Title: Proteins co-purifying with myc-tagged Tb927.8.3070 from procyclic Trypanosoma brucei

Tb927.8.3070 is a small mitochondrial inner-membrane protein of Trypanosoma brucei, proposed to be a highly diverged subunit b of the ATP synthase peripheral stalk, the part that holds the membrane Fo portion to the catalytic F1 head. Procyclic (insect-stage) cells carrying a tetracycline-inducible myc-tagged copy were grown in heavy or light SILAC medium. Induced and uninduced cells were mixed, solubilised with digitonin and immunoprecipitated with anti-myc beads. Proteins enriched from induced cells are candidate partners of the tagged protein.

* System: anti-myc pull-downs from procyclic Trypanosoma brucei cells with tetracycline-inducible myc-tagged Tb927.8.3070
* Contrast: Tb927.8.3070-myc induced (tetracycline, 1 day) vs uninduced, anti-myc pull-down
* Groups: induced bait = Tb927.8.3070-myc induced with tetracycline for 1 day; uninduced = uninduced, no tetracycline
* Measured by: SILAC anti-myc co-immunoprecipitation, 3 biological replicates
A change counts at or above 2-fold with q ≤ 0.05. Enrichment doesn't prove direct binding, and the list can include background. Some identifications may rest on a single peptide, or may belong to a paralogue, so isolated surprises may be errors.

Of 1128 proteins compared, 30 were enriched.

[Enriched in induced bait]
* Tb927.8.3070 hypothetical protein, conserved: 20-fold, 3/3 agree
* Tb927.10.6120 hypothetical protein, conserved: 20-fold, 3/3 agree
* Tb927.2.5930 hypothetical protein, conserved: 19-fold, 3/3 agree
* Tb927.2.5140 hypothetical protein, conserved: 17-fold, 3/3 agree
* Tb927.10.9120 hypothetical protein, conserved: 16-fold, 3/3 agree
* Tb927.9.10080 phosphatidylserine decarboxylase, putative: 14-fold, 3/3 agree
* Tb927.5.2150 hypothetical protein, conserved: 11-fold, 3/3 agree
* Tb927.4.1760 hypothetical protein, conserved: 10-fold, 3/3 agree
* Tb927.10.520 hypothetical protein, conserved: 6.3-fold, 3/3 agree
* Tb927.4.3450 hypothetical protein, conserved: 6.2-fold, 3/3 agree
* Tb927.3.2180 hypothetical protein, conserved: 6-fold, 2/2 agree
* Tb927.10.8030 hypothetical protein, conserved: 6-fold, 3/3 agree
* Tb927.11.6250 hypothetical protein, conserved: 5.9-fold, 3/3 agree
* Tb927.5.2930 hypothetical protein, conserved: 5.8-fold, 3/3 agree
* Tb927.10.9830 hypothetical protein, conserved: 5.2-fold, 3/3 agree
* Tb927.8.3320 hypothetical protein, conserved: 4.9-fold, 3/3 agree
* Tb927.11.180 electron transfer flavoprotein, putative: 3.9-fold, 2/2 agree
* Tb927.5.1710 ribonucleoprotein p18, mitochondrial precursor, putative: 3.8-fold, 3/3 agree
* Tb927.3.2880 hypothetical protein, conserved: 3.7-fold, 3/3 agree
* Tb927.7.7430 ATP synthase alpha chain, mitochondrial precursor,ATP synthase F1, alpha subunit: 3.6-fold, 3/3 agree
* Tb927.10.180 ATP synthase F1 subunit gamma protein, putative: 3.4-fold, 3/3 agree
* Tb927.3.1380 ATP synthase beta chain, mitochondrial precursor,ATP synthase F1, beta subunit: 3.3-fold, 3/3 agree
* Tb927.5.2670 hypothetical protein, conserved: 3.3-fold, 2/2 agree
* Tb927.6.4990 ATP synthase, epsilon chain, putative: 3.2-fold, 3/3 agree
* Tb927.11.1270 hypothetical protein, conserved: 3-fold, 3/3 agree
* Tb927.10.1660 hypothetical protein, conserved: 2.6-fold, 3/3 agree
* Tb927.11.4780 pyruvate dehydrogenase (lipoamide) kinase, putative: 2.3-fold, 3/3 agree
* Tb927.7.840 hypothetical protein, conserved: 2.2-fold, 3/3 agree
* TB927.1.1000 developmentally regulated phosphoprotein: 2.1-fold, 3/3 agree
* Tb927.7.2160 hypothetical protein, conserved: 2-fold, 3/3 agree

Besides the bait, the F1 subunits alpha, beta, gamma and epsilon and the trypanosome-specific F1 subunit p18 (annotated as ribonucleoprotein p18) are enriched about threefold. Most of the strongest enrichments are kinetoplastid-specific conserved hypothetical proteins, consistent with the unusually large set of lineage-specific Fo and peripheral stalk subunits in the trypanosome ATP synthase. Because proteins binding the beads nonspecifically appear equally in both samples, they cancel out of the ratio.